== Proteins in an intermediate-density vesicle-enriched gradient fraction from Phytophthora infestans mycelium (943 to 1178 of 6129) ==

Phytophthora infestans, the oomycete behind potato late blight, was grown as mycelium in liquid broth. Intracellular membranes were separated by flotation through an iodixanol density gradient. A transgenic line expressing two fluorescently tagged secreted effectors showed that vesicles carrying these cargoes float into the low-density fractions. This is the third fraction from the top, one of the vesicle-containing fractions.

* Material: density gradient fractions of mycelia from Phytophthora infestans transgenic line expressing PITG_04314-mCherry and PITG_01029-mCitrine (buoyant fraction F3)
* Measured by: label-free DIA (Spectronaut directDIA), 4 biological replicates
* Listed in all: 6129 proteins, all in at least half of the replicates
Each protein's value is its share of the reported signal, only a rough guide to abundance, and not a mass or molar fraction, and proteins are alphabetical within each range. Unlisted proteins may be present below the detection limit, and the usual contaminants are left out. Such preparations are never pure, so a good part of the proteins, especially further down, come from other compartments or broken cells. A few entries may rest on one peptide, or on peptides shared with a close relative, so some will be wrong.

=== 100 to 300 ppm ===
* PITG_00023, mitoferrin-like protein [transcript=PITG_00023-t26_1]
* PITG_00189, conserved hypothetical protein [transcript=PITG_00189-t26_1]
* PITG_00625, monooxygenase, putative [transcript=PITG_00625-t26_1]
* PITG_00656, conserved hypothetical protein [transcript=PITG_00656-t26_1]
* PITG_00688, cytochrome oxidase assembly protein, putative [transcript=PITG_00688-t26_1]
* PITG_00954, conserved hypothetical protein [transcript=PITG_00954-t26_1]
* PITG_01253, aldehyde dehydrogenase, mitochondrial precursor [transcript=PITG_01253-t26_1]
* PITG_01470, syntaxin-like protein [transcript=PITG_01470-t26_1]
* PITG_01502, Cullin-associated NEDD8-dissociated protein, putative [transcript=PITG_01502-t26_1]
* PITG_01705, hypothetical protein [transcript=PITG_01705-t26_1]
* PITG_01964, conserved hypothetical protein [transcript=PITG_01964-t26_1]
* PITG_02458, conserved hypothetical protein [transcript=PITG_02458-t26_1]
* PITG_02607, peroxisomal multifunctional enzyme, putative [transcript=PITG_02607-t26_1]
* PITG_02642, pyruvate dehydrogenase [transcript=PITG_02642-t26_1]
* PITG_03200, conserved hypothetical protein [transcript=PITG_03200-t26_1]
* PITG_03420, 50S ribosomal protein L13 [transcript=PITG_03420-t26_1]
* PITG_03460, seryl-tRNA synthetase [transcript=PITG_03460-t26_1]
* PITG_03783, Mitochondrial Protein Translocase (MPT) Family [transcript=PITG_03783-t26_1]
* PITG_03898, serine protease family S01B, putative [transcript=PITG_03898-t26_1]
* PITG_04958, coatomer subunit beta' [transcript=PITG_04958-t26_1]
* PITG_05171, 60S ribosomal protein L44 [transcript=PITG_05171-t26_1]
* PITG_05301, translation elongation factor 1-alpha, putative [transcript=PITG_05301-t26_1]
* PITG_05346, cation-transporting ATPase, putative [transcript=PITG_05346-t26_1]
* PITG_05426, Major Facilitator Superfamily (MFS) [transcript=PITG_05426-t26_1]
* PITG_05464, conserved hypothetical protein [transcript=PITG_05464-t26_1]
* PITG_05998, ribonucleoside-diphosphate reductase large subunit [transcript=PITG_05998-t26_1]
* PITG_06710, conserved hypothetical protein [transcript=PITG_06710-t26_1]
* PITG_06716, tafazzin-like protein [transcript=PITG_06716-t26_1]
* PITG_07243, conserved hypothetical protein [transcript=PITG_07243-t26_1]
* PITG_07914, synaptobrevin-like protein [transcript=PITG_07914-t26_1]
* PITG_07948, choline dehydrogenase, putative [transcript=PITG_07948-t26_1]
* PITG_07953, 3-ketoacyl-CoA thiolase A [transcript=PITG_07953-t26_1]
* PITG_08578, Mitochondrial Carrier (MC) Family [transcript=PITG_08578-t26_1]
* PITG_08598, 6-phosphogluconolactonase, putative [transcript=PITG_08598-t26_1]
* PITG_08827, VAC14 family protein [transcript=PITG_08827-t26_1]
* PITG_08967, protein kinase, putative [transcript=PITG_08967-t26_1]
* PITG_09665, protein kinase, putative [transcript=PITG_09665-t26_1]
* PITG_09965, protein transport Sec23/Sec24-like protein [transcript=PITG_09965-t26_1]
* PITG_10765, beta-glucan synthesis-associated protein, putative [transcript=PITG_10765-t26_1]
* PITG_10822, Mitochondrial Protein Translocase (MPT) Family [transcript=PITG_10822-t26_1]
* PITG_10862, cytochrome c oxidase assembly protein COX11, mitochondrial precursor [transcript=PITG_10862-t26_1]
* PITG_11198, nucleolar GTP-binding protein 1 [transcript=PITG_11198-t26_1]
* PITG_11215, DnaJ subfamily C protein [transcript=PITG_11215-t26_1]
* PITG_11291, conserved hypothetical protein [transcript=PITG_11291-t26_1]
* PITG_11451, conserved hypothetical protein [transcript=PITG_11451-t26_1]
* PITG_11588, hypothetical cleavage-induced protein [transcript=PITG_11588-t26_1]
* PITG_12122, proteasome subunit alpha type-5, putative [transcript=PITG_12122-t26_1]
* PITG_12526, conserved hypothetical protein [transcript=PITG_12526-t26_1]
* PITG_13042, conserved hypothetical protein [transcript=PITG_13042-t26_1]
* PITG_13056, Mitochondrial Carrier (MC) Family [transcript=PITG_13056-t26_1]
* PITG_13074, cysteine protease family C01A, putative [transcript=PITG_13074-t26_1]
* PITG_13256, conserved hypothetical protein [transcript=PITG_13256-t26_1]
* PITG_13265, adenosine kinase [transcript=PITG_13265-t26_1]
* PITG_13271, conserved hypothetical protein [transcript=PITG_13271-t26_1]
* PITG_13391, trans-acting enoyl reductase, putative [transcript=PITG_13391-t26_1]
* PITG_14180, glutamine synthetase [transcript=PITG_14180-t26_1]
* PITG_14639, aminotransferase, putative [transcript=PITG_14639-t26_1]
* PITG_14835, conserved hypothetical protein [transcript=PITG_14835-t26_1]
* PITG_14854, signal recognition particle, putative [transcript=PITG_14854-t26_1]
* PITG_15057, cysteine desulfurase 1, mitochondrial precursor [transcript=PITG_15057-t26_1]
* PITG_15090, 50S ribosomal protein L11 [transcript=PITG_15090-t26_1]
* PITG_15731, ATP-binding Cassette (ABC) Superfamily [transcript=PITG_15731-t26_1]
* PITG_15755, AP-3 complex subunit beta, putative [transcript=PITG_15755-t26_1]
* PITG_15890, threonine protease family T01A, putative [transcript=PITG_15890-t26_1]
* PITG_16052, animal inward rectifier K channel (IRK-C) family protein [transcript=PITG_16052-t26_1]
* PITG_16671, 26S proteasome non-ATPase regulatory subunit 3 [transcript=PITG_16671-t26_1]
* PITG_16740, conserved hypothetical protein [transcript=PITG_16740-t26_1]
* PITG_17023, phosphoglycerate/bisphosphoglycerate mutase [transcript=PITG_17023-t26_1]
* PITG_17326, conserved hypothetical protein [transcript=PITG_17326-t26_1]
* PITG_17507, glucosylceramidase, putative [transcript=PITG_17507-t26_1]
* PITG_18317, phospholipid hydroperoxide glutathione peroxidase, putative [transcript=PITG_18317-t26_1]
* PITG_18396, conserved hypothetical protein [transcript=PITG_18396-t26_1]
* PITG_18731, 26S proteasome non-ATPase regulatory subunit, putative [transcript=PITG_18731-t26_1]
* PITG_19158, conserved hypothetical protein [transcript=PITG_19158-t26_1]
* PITG_19659, ATP-binding Cassette (ABC) Superfamily [transcript=PITG_19659-t26_1]
* PITG_20055, ATP-binding Cassette (ABC) Superfamily [transcript=PITG_20055-t26_1]
* PITG_20383, conserved hypothetical protein [transcript=PITG_20383-t26_1]
* PITG_20388, conserved hypothetical protein [transcript=PITG_20388-t26_1]
* PITG_20798, ribosomal protein S17, putative [transcript=PITG_20798-t26_1]
* PITG_21336, patatin like protein [transcript=PITG_21336-t26_1]

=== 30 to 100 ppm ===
* PITG_00037, conserved hypothetical protein [transcript=PITG_00037-t26_1]
* PITG_00048, conserved hypothetical protein [transcript=PITG_00048-t26_1]
* PITG_00212, conserved hypothetical protein [transcript=PITG_00212-t26_1]
* PITG_00291, scavenger mRNA-decapping enzyme DcpS, putative [transcript=PITG_00291-t26_1]
* PITG_00335, conserved hypothetical protein [transcript=PITG_00335-t26_1]
* PITG_00488, conserved hypothetical protein [transcript=PITG_00488-t26_1]
* PITG_00633, proteasome subunit alpha type-7, threonine protease family T01A, putative [transcript=PITG_00633-t26_1]
* PITG_00787, CRM1 C terminal Exportin 1-like protein [transcript=PITG_00787-t26_1]
* PITG_00842, copine-like protein, putative [transcript=PITG_00842-t26_1]
* PITG_00863, DEAD/DEAH box RNA helicase, putative [transcript=PITG_00863-t26_1]
* PITG_01050, Amino Acid-Polyamine-Organocation (APC) Family [transcript=PITG_01050-t26_1]
* PITG_01103, phosphatidylinositol synthase (PIS) [transcript=PITG_01103-t26_1]
* PITG_01259, nuclear pore complex protein, putative [transcript=PITG_01259-t26_1]
* PITG_01290, peptidyl-prolyl cis-trans isomerase C [transcript=PITG_01290-t26_1]
* PITG_01330, lysophospholipid acyltransferase, putative [transcript=PITG_01330-t26_1]
* PITG_01408, D-isomer specific 2-hydroxyacid dehydrogenase, putative [transcript=PITG_01408-t26_1]
* PITG_01549, succinate semialdehyde dehydrogenase, mitochondrial precursor [transcript=PITG_01549-t26_1]
* PITG_01591, conserved hypothetical protein [transcript=PITG_01591-t26_1]
* PITG_01622, myosin-like protein [transcript=PITG_01622-t26_1]
* PITG_01648, conserved hypothetical protein [transcript=PITG_01648-t26_1]
* PITG_01683, conserved hypothetical protein [transcript=PITG_01683-t26_1]
* PITG_01694, peptidyl-prolyl cis-trans isomerase 1 [transcript=PITG_01694-t26_1]
* PITG_01855, mannosyl-oligosaccharide alpha-1,2-mannosidase, putative [transcript=PITG_01855-t26_1]
* PITG_02182, homoserine dehydrogenase, putative [transcript=PITG_02182-t26_1]
* PITG_02191, proteasome subunit beta type-6, putative [transcript=PITG_02191-t26_1]
* PITG_02239, ATP-dependent hsl protease ATP-binding subunit hslU [transcript=PITG_02239-t26_1]
* PITG_02594, glutamate decarboxylase [transcript=PITG_02594-t26_1]
* PITG_02696, vacuolar protein sorting-associated protein, putative [transcript=PITG_02696-t26_1]
* PITG_02752, ribosomal RNA methyltransferase nop2-like protein [transcript=PITG_02752-t26_1]
* PITG_03220, proteasome subunit beta type-7, putative [transcript=PITG_03220-t26_1]
* PITG_03226, glutathione S-transferase, putative [transcript=PITG_03226-t26_1]
* PITG_03329, conserved hypothetical protein [transcript=PITG_03329-t26_1]
* PITG_03339, conserved hypothetical protein [transcript=PITG_03339-t26_1]
* PITG_03360, AP-4 complex subunit epsilon, putative [transcript=PITG_03360-t26_1]
* PITG_03468, endoplasmic oxidoreductin, putative [transcript=PITG_03468-t26_1]
* PITG_03483, splicing factor U2af large subunit, putative [transcript=PITG_03483-t26_1]
* PITG_03658, phosphoglycerate mutase, putative [transcript=PITG_03658-t26_1]
* PITG_03661, cysteinyl-tRNA synthetase, putative [transcript=PITG_03661-t26_1]
* PITG_03754, protein kinase, putative [transcript=PITG_03754-t26_1]
* PITG_03757 [transcript=PITG_03757-t26_1]
* PITG_03802, eukaryotic translation initiation factor 6 [transcript=PITG_03802-t26_1]
* PITG_03855, DNA-directed RNA polymerase I subunit RPA1, putative [transcript=PITG_03855-t26_1]
* PITG_03900, conserved hypothetical protein [transcript=PITG_03900-t26_1]
* PITG_04334, conserved hypothetical protein [transcript=PITG_04334-t26_1]
* PITG_04337, conserved hypothetical protein [transcript=PITG_04337-t26_1]
* PITG_04380, hypothetical protein [transcript=PITG_04380-t26_1]
* PITG_04457, tripeptidyl-peptidase, putative [transcript=PITG_04457-t26_1]
* PITG_04500, nucleosome assembly protein 1 [transcript=PITG_04500-t26_1]
* PITG_04530, conserved hypothetical protein [transcript=PITG_04530-t26_1]
* PITG_04608, conserved hypothetical protein [transcript=PITG_04608-t26_1]
* PITG_05007, glutaminyl-tRNA synthetase, putative [transcript=PITG_05007-t26_1]
* PITG_05049, Crinkler (CRN) family protein [transcript=PITG_05049-t26_1]
* PITG_05058, elongation factor Tu GTP-binding domain-containing protein [transcript=PITG_05058-t26_1]
* PITG_05127, fatty acid desaturase, putative [transcript=PITG_05127-t26_1]
* PITG_05211, ATP-binding Cassette (ABC) Superfamily [transcript=PITG_05211-t26_1]
* PITG_05303, conserved hypothetical protein [transcript=PITG_05303-t26_1]
* PITG_05363, dihydrodipicolinate synthase, putative [transcript=PITG_05363-t26_1]
* PITG_05429, conserved hypothetical protein [transcript=PITG_05429-t26_1]
* PITG_05496, augmenter of liver regeneration [transcript=PITG_05496-t26_1]
* PITG_05516, glutathione S-transferase omega-like protein [transcript=PITG_05516-t26_1]
* PITG_05592, conserved hypothetical protein [transcript=PITG_05592-t26_1]
* PITG_05604, conserved hypothetical protein [transcript=PITG_05604-t26_1]
* PITG_05669, conserved hypothetical protein [transcript=PITG_05669-t26_1]
* PITG_05679, replication protein A 70 kDa DNA-binding subunit, putative [transcript=PITG_05679-t26_1]
* PITG_05884, AP-2 complex subunit beta, putative [transcript=PITG_05884-t26_1]
* PITG_06001, ATP-binding Cassette (ABC) superfamily [transcript=PITG_06001-t26_1]
* PITG_06176, conserved hypothetical protein [transcript=PITG_06176-t26_1]
* PITG_06428, callose synthase, putative [transcript=PITG_06428-t26_1]
* PITG_06635, signal recognition particle, putative [transcript=PITG_06635-t26_1]
* PITG_07530, conserved hypothetical protein [transcript=PITG_07530-t26_1]
* PITG_07567, brefeldin A-inhibited guanine nucleotide-exchange protein, putative [transcript=PITG_07567-t26_1]
* PITG_07707, conserved hypothetical protein [transcript=PITG_07707-t26_1]
* PITG_07795, myosin-like protein [transcript=PITG_07795-t26_1]
* PITG_08018, conserved hypothetical protein [transcript=PITG_08018-t26_1]
* PITG_08206, signal peptidase complex subunit 3, putative [transcript=PITG_08206-t26_1]
* PITG_08392, FACT complex subunit SPT16, putative [transcript=PITG_08392-t26_1]
* PITG_08715, conserved hypothetical protein [transcript=PITG_08715-t26_1]
* PITG_08919, conserved hypothetical protein [transcript=PITG_08919-t26_1]
* PITG_08993, conserved hypothetical protein [transcript=PITG_08993-t26_1]
* PITG_09348, glutaredoxin, putative [transcript=PITG_09348-t26_1]
* PITG_09413, sterol 3-beta-glucosyltransferase, putative [transcript=PITG_09413-t26_1]
* PITG_09442, 40S ribosomal protein S21 [transcript=PITG_09442-t26_1]
* PITG_09488, small nuclear ribonucleoprotein Sm D3 [transcript=PITG_09488-t26_1]
* PITG_09493, Mitochondrial Protein Translocase (MPT) Family [transcript=PITG_09493-t26_1]
* PITG_09582, ATP phosphoribosyltransferase [transcript=PITG_09582-t26_1]
* PITG_09666, conserved hypothetical protein [transcript=PITG_09666-t26_1]
* PITG_09726, phosphoribosylaminoimidazole carboxylase [transcript=PITG_09726-t26_1]
* PITG_09792, DEAD/DEAH box RNA helicase, putative [transcript=PITG_09792-t26_1]
* PITG_09890, alternative oxidase, mitochondrial precursor [transcript=PITG_09890-t26_1]
* PITG_09950, conserved hypothetical protein [transcript=PITG_09950-t26_1]
* PITG_10006, conserved hypothetical protein [transcript=PITG_10006-t26_1]
* PITG_10168, conserved hypothetical protein [transcript=PITG_10168-t26_1]
* PITG_10501, conserved hypothetical protein [transcript=PITG_10501-t26_1]
* PITG_10883, 26S proteasome non-ATPase regulatory subunit, putative [transcript=PITG_10883-t26_1]
* PITG_11143, AP-1 complex subunit gamma-1 [transcript=PITG_11143-t26_1]
* PITG_11171, conserved hypothetical protein [transcript=PITG_11171-t26_1]
* PITG_11425, transcriptional repressor TUP1-like protein [transcript=PITG_11425-t26_1]
* PITG_11452, conserved hypothetical protein [transcript=PITG_11452-t26_1]
* PITG_11677, diacylglycerol acyltransferase, putative [transcript=PITG_11677-t26_1]
* PITG_11743, nuclear pore complex protein, putative [transcript=PITG_11743-t26_1]
* PITG_11996, conserved hypothetical protein [transcript=PITG_11996-t26_1]
* PITG_12256, anoctamin-like protein [transcript=PITG_12256-t26_1]
* PITG_12520, conserved hypothetical protein [transcript=PITG_12520-t26_1]
* PITG_12663, conserved hypothetical protein [transcript=PITG_12663-t26_1]
* PITG_12677, conserved hypothetical protein [transcript=PITG_12677-t26_1]
* PITG_12691, conserved hypothetical protein [transcript=PITG_12691-t26_1]
* PITG_13103, fimbrin-like protein [transcript=PITG_13103-t26_1]
* PITG_13153, GTP-binding protein, putative [transcript=PITG_13153-t26_1]
* PITG_13178, elongation of very long chain fatty acids protein, putative [transcript=PITG_13178-t26_1]
* PITG_13660, conserved hypothetical protein [transcript=PITG_13660-t26_1]
* PITG_13682, hypothetical protein [transcript=PITG_13682-t26_1]
* PITG_13750, conserved hypothetical protein [transcript=PITG_13750-t26_1]
* PITG_13775, phosphatidylinositol kinase (PIK-J) [transcript=PITG_13775-t26_1]
* PITG_13831, tryptophanyl-tRNA synthetase [transcript=PITG_13831-t26_1]
* PITG_13960, endoribonuclease L-PSP, putative [transcript=PITG_13960-t26_1]
* PITG_14047, conserved hypothetical protein [transcript=PITG_14047-t26_1]
* PITG_14083, glutathione reductase [transcript=PITG_14083-t26_1]
* PITG_14111, vacuolar protein sorting-associated protein, putative [transcript=PITG_14111-t26_1]
* PITG_14285, vesicle-associated membrane protein, putative [transcript=PITG_14285-t26_1]
* PITG_14389, conserved hypothetical protein [transcript=PITG_14389-t26_1]
* PITG_14609, eukaryotic translation initiation factor 2 subunit beta [transcript=PITG_14609-t26_1]
* PITG_14750, conserved hypothetical protein [transcript=PITG_14750-t26_1]
* PITG_14783, secreted RxLR effector peptide protein, putative [transcript=PITG_14783-t26_1]
* PITG_14816, conserved hypothetical protein [transcript=PITG_14816-t26_1]
* PITG_15388, phenol acid carboxylase, putative [transcript=PITG_15388-t26_1]
* PITG_15393, eukaryotic translation initiation factor, putative [transcript=PITG_15393-t26_1]
* PITG_15466, serine protease family S33, putative [transcript=PITG_15466-t26_1]
* PITG_16207, pre-mRNA-splicing helicase BRR2, putative [transcript=PITG_16207-t26_1]
* PITG_16233, secreted RxLR effector peptide protein, putative [transcript=PITG_16233-t26_1]
* PITG_16353, conserved hypothetical protein [transcript=PITG_16353-t26_1]
* PITG_16760, elongation of very long chain fatty acids protein, putative [transcript=PITG_16760-t26_1]
* PITG_16864, conserved hypothetical protein [transcript=PITG_16864-t26_1]
* PITG_17005, conserved hypothetical protein [transcript=PITG_17005-t26_1]
* PITG_17287, AP-1 complex subunit beta, putative [transcript=PITG_17287-t26_1]
* PITG_17359, calcium/calmodulin-dependent protein kinase kinase, putative [transcript=PITG_17359-t26_1]
* PITG_17516, S-adenosylmethionine synthetase 2 [transcript=PITG_17516-t26_1]
* PITG_17596, conserved hypothetical protein [transcript=PITG_17596-t26_1]
* PITG_17606, cation-transporting ATPase, putative [transcript=PITG_17606-t26_1]
* PITG_17708, conserved hypothetical protein [transcript=PITG_17708-t26_1]
* PITG_18055, mitochondrial inner membrane protease ATP23 [transcript=PITG_18055-t26_1]
* PITG_18330, conserved hypothetical protein [transcript=PITG_18330-t26_1]
* PITG_18543, conserved hypothetical protein [transcript=PITG_18543-t26_1]
* PITG_19448, 50S ribosomal protein L17, putative [transcript=PITG_19448-t26_1]
* PITG_19551, conserved hypothetical protein [transcript=PITG_19551-t26_1]
* PITG_19646, pre-mRNA-processing factor 19, putative [transcript=PITG_19646-t26_1]
* PITG_19656, GMP synthase [transcript=PITG_19656-t26_1]
* PITG_19665, conserved hypothetical protein [transcript=PITG_19665-t26_1]
* PITG_20116, 50S ribosomal protein L15 [transcript=PITG_20116-t26_1]
* PITG_20491, fumarylacetoacetase [transcript=PITG_20491-t26_1]
* PITG_20796, conserved hypothetical protein [transcript=PITG_20796-t26_1]
* PITG_20904, small nuclear ribonucleoprotein Sm D1 [transcript=PITG_20904-t26_1]
* PITG_21759, cytochrome P450, putative [transcript=PITG_21759-t26_1]
* PITG_21886, histidyl-tRNA synthetase [transcript=PITG_21886-t26_1]
* PITG_22117, transglutaminase elicitor-like protein [transcript=PITG_22117-t26_1]
* PITG_22685, dihydroxy-acid dehydratase, putative [transcript=PITG_22685-t26_1]
* PITG_22719, phosphatidylinositol kinase (PIK-G2) [transcript=PITG_22719-t26_1]